Title: TCTP domain-containing protein (GLYMA_15G148900), Glycine max

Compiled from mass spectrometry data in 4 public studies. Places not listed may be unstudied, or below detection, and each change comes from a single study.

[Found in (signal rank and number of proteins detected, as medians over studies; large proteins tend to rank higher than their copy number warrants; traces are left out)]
  radicle — no. 700 of 3100 (1 study)
  leaf — no. 1100 of 4500 (2 studies, 800 to 1400)
  root — no. 2600 of 5500 (1 study)